Title: Entpd1, Ectonucleoside triphosphate diphosphohydrolase 1, Mus musculus

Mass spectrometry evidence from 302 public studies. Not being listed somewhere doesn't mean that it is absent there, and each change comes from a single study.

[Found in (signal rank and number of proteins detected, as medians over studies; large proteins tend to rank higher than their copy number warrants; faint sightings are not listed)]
* superior mesenteric artery [#200 of 2400 (1 study)]
* skeletal muscle endothelial cells [#120 of 810 (1 study)]
* microglia [#350 of 6000 (9 studies, middle half 330 to 960)]
* thoracic aorta [#410 of 7900 (1 study)]
* glomerular endothelial cells [#460 of 4000 (1 study)]
* heart endothelial cells [#210 of 820 (1 study)]
* lung endothelial cells [#230 of 900 (1 study)]
* kidney glomerulus [#790 of 8800 (1 study)]
* brain endothelial cells [#510 of 3100 (7 studies, 120 to 1100)]
* aorta [#590 of 3600 (5 studies, 160 to 730)]
* aortic root [#490 of 2400 (1 study)]
* middle cerebral artery [#330 of 1100 (1 study)]
* jejunum [#910 of 7600 (2 studies, 440 to 1400)]
* small mesenteric artery [#350 of 1100 (1 study)]
* cerebral microvessels [#520 of 2300 (1 study)]
* glomeruli [#1200 of 9700 (1 study)]
* forebrain [#1000 of 7600 (1 study)]
* cardiac endothelial cells [#580 of 2100 (1 study)]
* tendon [#810 of 3600 (1 study)]
* cecal submucosal edema [#630 of 2100 (1 study)]
* splenic red pulp macrophages [#1100 of 6400 (1 study)]
* liver-recruited macrophages [#980 of 4600 (1 study)]
* cultured microglia [#1300 of 7000 (1 study)]
* lung [#1100 of 5000 (21 studies, middle half 790 to 1300)]
* intestinal smooth muscle [#510 of 960 (1 study)]
* gonadal white adipocytes [#1400 of 7600 (1 study)]
* liver sinusoidal endothelial cells [#1300 of 6500 (1 study)]
* aortic arch [#730 of 1900 (2 studies, 700 to 750)]
* intestine [#1400 of 7600 (3 studies, 640 to 1600)]
* epididymal white adipose tissue [#1300 of 6200 (3 studies, 780 to 2300)]
* cortex [#1400 of 6700 (1 study)]
* spinal cord macrophages [#1600 of 8400 (1 study)]
* visceral adipose tissue [#1400 of 6300 (2 studies, 610 to 2200)]
* MII oocytes [#1300 of 5200 (2 studies, 1200 to 1400)]
* late 1-cell embryo [#1300 of 5200 (2 studies, 1200 to 1400)]
* late 2-cell embryo [#1300 of 5200 (2 studies, 1200 to 1400)]
* morula [#1200 of 4300 (2 studies, 1000 to 1400)]
* subcutaneous adipose tissue [#1500 of 6200 (2 studies, 730 to 2200)]
* lung tumor [#1400 of 5500 (1 study)]
* macrophages [#1400 of 5500 (2 studies, 1100 to 1700)]
* adipose tissue [#1500 of 6500 (1 study)]
* mesangial cells [#1200 of 3500 (1 study)]
* blastocyst [#1400 of 5200 (2 studies, 640 to 2200)]
* soleus muscle [#1400 of 4500 (6 studies, 960 to 2100)]
* bone marrow-derived macrophages (Mus musculus with Mycobacterium avium) [#940 of 2100 (1 study)]
* stomach [#1800 of 7700 (3 studies, 1800 to 1900)]
* peritoneal macrophages [#1700 of 6800 (1 study)]
* lung neutrophils [#1300 of 4000 (2 studies, 900 to 1700)]
* muscle-tendon junction [#1200 of 3400 (1 study)]
* subcutaneous white adipose tissue [#1700 of 6100 (3 studies, 1400 to 1800)]
* dorsal root ganglion macrophages [#930 of 1900 (1 study)]
* tibialis anterior muscle [#940 of 1900 (1 study)]
* sciatic nerve [#1900 of 7000 (3 studies, 1600 to 2200)]
* preosteoclasts [#1700 of 5600 (1 study)]
* pancreas [#2000 of 7400 (2 studies, 1700 to 2300)]
* synovial fluid [#1000 of 2000 (1 study)]
* diaphragm [#1800 of 6100 (1 study)]
* circle of Willis [#1500 of 4000 (1 study)]
* right atrium [#1800 of 5500 (2 studies, 1700 to 1800)]
* heart left ventricle [#1700 of 5000 (3 studies, 1100 to 2300)]
* bone marrow [#2100 of 7600 (2 studies, 2000 to 2200)]
* skin [#1800 of 5400 (2 studies, 960 to 2700)]
* bEnd.3 cells [#1800 of 5300 (2 studies, 1700 to 2000)]
* bone marrow-derived macrophages [#2000 of 6200 (8 studies, middle half 890 to 2300)]
* glomerulus [#1800 of 5100 (4 studies, 560 to 2300)]
* bone marrow neutrophils [#1700 of 4100 (2 studies, 1000 to 2300)]
* gonadal adipose tissue [#2100 of 6400 (1 study)]
* dorsal root ganglion [#2400 of 7900 (3 studies, 1200 to 2400)]
* spleen [#2300 of 7500 (9 studies, middle half 1800 to 2400)]
* brown adipose tissue [#2000 of 5300 (6 studies, 1100 to 2800)]
* right ventricle [#1900 of 4900 (3 studies, 1800 to 2500)]
* femur [#2100 of 6200 (1 study)]
* blood myeloid cells [#2100 of 6000 (1 study)]
* peritoneal exudate cells [#1900 of 4700 (1 study)]
* small intestine [#2100 of 6000 (2 studies, 1800 to 2500)]
* bone marrow-derived dendritic cells [#1400 of 2600 (1 study)]
* colon [#1700 of 3900 (9 studies, middle half 1600 to 2300)]
* small cell lung cancer cells [#2100 of 5700 (1 study)]
* oocytes [#1500 of 2800 (2 studies, 1000 to 2000)]
* heart infarct border zone [#1500 of 2900 (1 study)]
* paw skin [#2400 of 6900 (2 studies, 2000 to 2800)]
* calvaria [#1900 of 4600 (1 study)]
* ovary [#2400 of 6900 (2 studies, 2200 to 2600)]
* gastrocnemius muscle [#1900 of 4100 (3 studies, 800 to 1900)]
* mast cells [#2400 of 6600 (1 study)]
* heart [#1900 of 4300 (22 studies, middle half 1700 to 2300)]
* bone marrow-derived dendritic cells (Mus musculus with Murine coronavirus) [#1500 of 2600 (1 study)]
* left ventricle [#2100 of 4900 (4 studies, 1900 to 2300)]
* peritoneal mast cells [#2100 of 4700 (1 study)]
* quadriceps muscle [#2100 of 4700 (2 studies, 1500 to 2600)]
* back skin dermis [#1300 of 1900 (1 study)]
* Hoxb8-derived macrophages [#2200 of 5100 (2 studies, 2100 to 2200)]
* bone marrow inflammatory monocytes [#2500 of 6700 (1 study)]
* forearm bone [#2400 of 6400 (1 study)]
* cardiomyocytes [#1900 of 3900 (2 studies, 1000 to 2800)]
* inhibitory forebrain neurons [#1900 of 3800 (1 study)]
* large intestine [#2600 of 7300 (1 study)]
* ileum [#2400 of 6100 (1 study)]
* pelvis [#2500 of 6100 (1 study)]
* cortical GFP-negative cells [#2000 of 3900 (2 studies)]
* left atrium [#2300 of 5300 (2 studies, 2200 to 2400)]
* lineage-negative bone marrow cells [#2000 of 4000 (1 study)]
* kidney [#2500 of 5800 (18 studies, middle half 2100 to 3100)]
* natural killer cells [#2300 of 4600 (1 study)]
* skeletal muscle [#2100 of 3800 (7 studies, 1200 to 4800)]
* pancreatic islets [#2600 of 5900 (3 studies, 1500 to 4500)]
* muscle [#2100 of 3500 (1 study)]
* rectus femoris muscle [#1800 of 2700 (1 study)]
* oocytes and preimplantation embryos [#1800 of 2600 (1 study)]
* distal colon [#2700 of 6000 (1 study)]
* prostate [#2000 of 3100 (2 studies, 1800 to 2200)]
* lung adenocarcinoma cells [#2700 of 5500 (1 study)]
* neuroblastoma tumor [#3300 of 8200 (2 studies, 3000 to 3700)]
* mammary xenograft tumor (Homo sapiens with Mus musculus) [#3300 of 8100 (1 study)]
* submandibular gland [#2300 of 3900 (1 study)]
* BV-2 cells [#3300 of 8100 (1 study)]
* thymus [#3300 of 7900 (2 studies, 3000 to 3600)]
* IMG microglial cells [#3300 of 7700 (2 studies, 2800 to 3800)]
* sublingual gland [#2300 of 3900 (1 study)]
* proximal colon [#2900 of 5900 (1 study)]
* testis [#3600 of 8400 (3 studies, 3300 to 6500)]
* prefrontal cortex [#3100 of 6300 (2 studies, 3100 to 3200)]
* cecum [#2700 of 4200 (1 study)]
* immortalized bone marrow-derived macrophages [#3300 of 6300 (1 study)]
* cytotoxic T cells [#3400 of 6600 (5 studies, 2300 to 3800)]
* astrocytes [#3300 of 6200 (1 study)]
* kidney tubules [#3400 of 6600 (1 study)]
* full-grown oocytes [#2800 of 4200 (1 study)]
* T-cell blasts [#2800 of 4100 (1 study)]
* hypothalamus [#3600 of 6600 (2 studies, 2600 to 4600)]
* Th2 cells [#3700 of 7100 (1 study)]
* hepatocytes [#3200 of 5300 (2 studies, 2400 to 4100)]
* liver [#3500 of 6000 (31 studies, middle half 2600 to 3900)]
* MutuDC cells [#3700 of 6400 (1 study)]
* hippocampus [#3800 of 6800 (7 studies, 1500 to 4500)]
* thalamus [#4300 of 8800 (1 study)]
* brain [#3700 of 6600 (14 studies, middle half 3500 to 4300)]
* nucleus accumbens [#3400 of 5400 (1 study)]
* cerebral cortex [#3900 of 6900 (6 studies, 3200 to 4500)]
* striatum [#4400 of 8300 (2 studies, 4300 to 4500)]
* spinal cord stem cell cultures [#4500 of 7700 (1 study)]
* CD4+ T cells [#4400 of 7100 (3 studies, 3500 to 4800)]
* cardiac outflow tract [#4200 of 6200 (1 study)]
* mini-oocytes [#4200 of 6000 (1 study)]
* lymph node T cells [#4600 of 7000 (1 study)]
* T cells [#4900 of 7400 (1 study)]

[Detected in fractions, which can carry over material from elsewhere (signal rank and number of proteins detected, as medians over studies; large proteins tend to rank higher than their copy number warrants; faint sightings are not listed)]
* bone marrow-derived macrophages, phagosomes [#160 of 2100 (1 study)]
* cytotoxic T cells, extracellular vesicles [#190 of 1500 (1 study)]
* splenic dendritic cells, plasma membrane [#210 of 1400 (1 study)]
* dermal microvascular endothelial cells, extracellular vesicles [#390 of 3300 (1 study)]
* M1 myeloid leukemia cells, cell surface [#200 of 800 (1 study)]
* spleen, integral membranes [#340 of 2200 (1 study)]
* lung, integral membranes [#340 of 2200 (1 study)]
* dental epithelium, cytoplasm [#210 of 790 (1 study)]
* lung, extracellular vesicles [#390 of 2600 (1 study)]
* dental epithelium, nucleus [#340 of 2000 (1 study)]
* brain microvessels, microvascular fragments [#790 of 9100 (1 study)]
* urinary bladder, integral membranes [#410 of 1800 (1 study)]
* induced regulatory T cells, cell surface [#470 of 2400 (1 study)]
* lung, insoluble fraction [#430 of 2000 (1 study)]
* bone marrow, membranes [#1100 of 8900 (1 study)]
* lung, soluble fraction [#510 of 1900 (1 study)]
* lung, nuclear extract [#1000 of 7400 (1 study)]
* heart, mitochondria [#540 of 2000 (1 study)]
* brain endothelial cells, extracellular vesicles [#900 of 4900 (1 study)]
* small intestinal epithelial cells, membranes [#1000 of 6400 (1 study)]
* T-cell blasts, exosomes [#840 of 3100 (1 study)]
* gonadal white adipocytes, culture medium [#1300 of 6900 (1 study)]
* T-cell blasts, T-cell immunological synaptosomes [#990 of 3300 (1 study)]

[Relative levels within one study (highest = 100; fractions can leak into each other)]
* right atrium 100, left atrium 47, left ventricle 39, right ventricle 38
* glomerular endothelial cells 100, mesangial cells 33, podocytes 4
* lung 100, spleen 7
* 4-cell embryo 100, late 2-cell embryo 85, morula 74, MII oocytes 70, down to blastocyst 42
* tendon 100, muscle-tendon junction 46, skeletal muscle 30
* microglia 100, cultured microglia 78, BV-2 cells 14
* lung 100, subcutaneous white adipose tissue 44, stomach 42, spleen 35, down to brain 7
* sciatic nerve 100, dorsal root ganglion 71, paw skin 53, dorsal spinal cord 22

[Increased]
* B cells purified from lymph nodes of adult C57BL/6 mice; anti-IgM + anti-CD40 + IL-4 (40 h) vs naive: 1.7x (n=3)
* B cells purified from lymph nodes of adult C57BL/6 mice; anti-IgM + IL-4 (40 h) vs naive: 2.4x (n=3)
* cytoplasmic fraction of bone marrow cells from INR leukemic mice co-cultured with bone marrow endothelial cells; Compound 27 Elovl1 inhibitor (5 days) vs vehicle: 2.1x (n=3)
* membrane fraction of bone marrow cells from INR leukemic mice co-cultured with bone marrow endothelial cells; Compound 27 Elovl1 inhibitor (7 days) vs vehicle: 1.6x (n=3)
* sorted CD45-intermediate B220-intermediate IgM-negative pro- and pre-B cell precursors from bone marrow of mice; leukemia with heterozygous mutant IL7R vs control pro/pre-B cells: 1.9x (n=3)
* brown adipose tissue of mice; Emc3 knockout vs floxed control: 1.8x (n=3)
* mouse CD8 T cells activated and expanded in culture for 8 days; SGC-0946 vs DMSO: 1.5x (n=4)
* distal colon of mice; treated vs untreated: 1.7x (n=8)
* cultured early preimplantation embryos of mice; cycloheximide (12 h) vs untreated (12 h): 1.8x (n=2)
* gastrocnemius muscle of adult male mice; COX10 knockout vs wild type: 2.6x (n=3)
* heart tissue of mice; heterozygous Chchd10 mutant knock-in vs wild type: 1.5x (n=4)
* kidney of adult male C57Bl6 mice; 30% caloric restriction vs ad libitum feeding, both with vehicle: quantified only in restriction + vehicle (n=5)
* extracted fraction of kidneys from mice; Pkd1nl/nl vs wild type: 5.2x (n=4)
* liver of male C57BL/6 mice; CCl4 vs olive oil control: 1.5x (n=3)
* liver of mice; advanced NASH (fibrotic) vs normal: 1.8x (n=8)
* peptidisc membrane protein library from liver of mice; high-fat diet with ethanol in drinking water vs untreated: quantified only in Liver HFD+ethanol (n=3)
* liver of adult male mice; fast food-mimicking diet vs low-fat diet, both at 22 °C for 24 weeks: 1.5x (n=6)
* cultured primary mouse mast cells; IL-4 vs untreated: 16x (n=4)
* cultured primary mouse mast cells; IgE and IL-4 vs untreated: 17x (n=4)
* cultured primary mouse mast cells; IL-4 and IL-33 vs untreated: 11x (n=4)
* cultured primary mouse mast cells; IgE, IL-4 and IL-33 vs untreated: 8.8x (n=4)
* oocytes isolated from mouse ovaries; postnatal day 15 vs day 10: quantified only in P15 (n=6)
* pancreatic islets of female mice; beta-cell Vps41 knockout vs floxed control: 2.3x (n=3)
* spleen of C57BL/6J mice; 4 weeks vs 1 week of age: 2x (n=10)
* murine T cells; hypoxia vs normoxia, wild type: 2.7x (n=4)

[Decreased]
* aorta of Ldlr-deficient mice; high-fat diet vs regular chow diet, 6 months: 1.8x (n=4)
* primary B cells from mouse lymph nodes, activated in culture; LPS + IL-4 stimulation vs naive: quantified only in naive (n=3)
* single pre-implantation mouse embryos; L-carnitine vs none, both under mTOR inhibitor for 2 days: 2x (n=5)
* single pre-implantation mouse embryos; FOXO inhibitor vs none, both under mTOR inhibitor for 2 days: 1.8x (n=5)
* single pre-implantation mouse embryos; FOXO inhibitor vs none, both under mTOR inhibitor for 5 days: 2x (n=4)
* 20,000×g organelle pellet of bone marrow-derived macrophages from mice; Spg11 knockout vs wild type, both after LPS priming and intracellular LPS: 1.6x (n=4)
* flow-sorted bone marrow neutrophils of adult mice; Candida albicans infection (5 days) vs PBS injection: 1.7x (n=3)
* primary CD4+ T cells from mice transduced with a Foxk1 vector vs primary CD4+ T cells from mice transduced with an empty vector; FOXK1 overexpression vs empty vector, non-stimulated: 1.5x (n=4)
* immortalized adult-derived mouse microglial (IMG) cells; LPS (24 h) vs untreated, in wild type cells: 4x (n=3)
* immortalized adult-derived mouse microglial (IMG) cells; interleukin-4 (24 h) vs untreated, in Kdm5b knockout cells: 1.7x (n=3)
* immortalized adult-derived mouse microglial (IMG) cells; LPS (24 h) vs untreated, in Kdm5b knockout cells: 4.4x (n=3)
* mouse macrophages in culture; Neisseria OMVs (50 µg/mL, 24 h) vs PBS: 1.6x (n=3)
* cultured primary mouse mast cells; IgE and IL-33 vs untreated: 2.1x (n=4)
* CD11b-positive microglia isolated from cerebrum of mice; APP NL-G-F knock-in vs wild type, 6 months old: 1.7x (n=3)
* CD11b-positive microglia isolated from cerebrum of mice; APP NL-G-F knock-in vs wild type, 12 months old: 1.9x (n=3)
* oocyte-like cells (mini-oocytes) induced in culture from mouse embryonic stem cells vs fully grown oocytes collected from ovaries of mice; 4F mini-oocytes (day 21) vs in vivo fully grown oocytes: 2.5x (n=3)
* oocyte-like cells (mini-oocytes) induced in culture from mouse embryonic stem cells vs fully grown oocytes collected from ovaries of mice; 8F mini-oocytes (day 21) vs in vivo fully grown oocytes: 2.9x (n=3)
* primary hepatocytes isolated from liver of adult male C57BL/6NTac mice and 2D-cultured vs liver of adult male C57BL/6NTac mice; 24 h 2D culture of primary hepatocytes vs whole liver: 4.8x (n=8)
* superior mesenteric artery of 14-week-old mice; smooth muscle-specific LRP1 knockout vs wild type: 2.7x (n=4)
* in vitro polarised CD4+ T cells from spleen and lymph nodes of mice; pathogenic Th2 (TSLP + anti-GITR) vs classical Th2 polarisation, in HDAC1 knockout cells: 1.7x (n=4)

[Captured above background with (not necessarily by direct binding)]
* anti-Caveolin1 pull-downs from mouse cardiomyocyte cell culture vs anti-IgG pull-downs from mouse cardiomyocyte cell culture; Caveolin1 pull-down vs IgG control: 2.6x (n=6)
* acyl-biotin exchange pull-downs from immortalized mouse bone marrow-derived macrophages; hydroxylamine-treated vs no-hydroxylamine control, untreated cells: quantified only in untreated HA+ (n=3)
* acyl-biotin exchange pull-downs from immortalized mouse bone marrow-derived macrophages; hydroxylamine-treated vs no-hydroxylamine control, LPS-stimulated cells: quantified only in LPS HA+ (n=3)

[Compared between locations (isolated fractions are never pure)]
* Mus musculus; brain capillary fraction vs whole brain lysate: 12x higher (n=4)
* Mus musculus; isolated brain endothelial cells vs full brain tissue: 14x higher (n=4)
* Mus musculus; GFP-positive interneurons vs GFP-negative cells, both sham: quantified only in GFP- sham (n=6)
* Mus musculus; distal vs proximal colon epithelium: 1.5x higher (n=4)
* Mus musculus; dorsal spinal cord vs dorsal root ganglia: 3.1x lower (n=6)
* Mus musculus; kidney vs brain: 1.7x higher (n=2)
* Mus musculus nuclear extract; kidney vs liver, ZT4: 10x higher (n=3)
* Mus musculus; lung vs kidney: quantified only in lung (n=3)
* Mus musculus nuclear extract; lung vs liver, ZT7: 80x higher (n=3)
* Mus musculus nuclear extract; lung vs liver, ZT10: 36x higher (n=3)
* Mus musculus; mesangial cells vs endothelial cells: 3.1x lower (n=5)
* Mus musculus; pDC vs cDC2: 1.6x lower (n=4)
* Mus musculus; podocytes vs endothelial cells: 27x lower (n=5)
* heart tissue of mice; right atrium vs right ventricle: 2.4x higher (n=3)
* Mus musculus T-cell blasts; TIS vs parental cell lysate: 12x higher (n=3)
* Mus musculus T-cell blasts; exosomes vs parental cell lysate: 21x higher (n=3)
* Mus musculus T-cell blasts; TIS vs parental cell lysate: 52x higher (n=3)
* Mus musculus T-cell blasts; exosomes vs parental cell lysate: 88x higher (n=3)
* soleus muscle of mice, dissected into parts; tendon vs central muscle: 3.2x higher (n=4)
* soleus muscle of mice, dissected into parts; tendon vs muscle-tendon junction: 2.1x higher (n=4)